Title: 4-coumarate--CoA ligase (OsJ_29182), Oryza sativa

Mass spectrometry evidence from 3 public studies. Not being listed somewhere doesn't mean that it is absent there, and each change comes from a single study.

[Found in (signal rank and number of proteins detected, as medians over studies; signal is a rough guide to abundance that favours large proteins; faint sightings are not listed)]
• seed  no. 1900 of 6000 (1 study)
• leaf  no. 2500 of 7800 (3 studies, 1100 to 3800)

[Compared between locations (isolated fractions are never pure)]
• seed vs leaf [Oryza sativa]: 1.9x lower (n=3)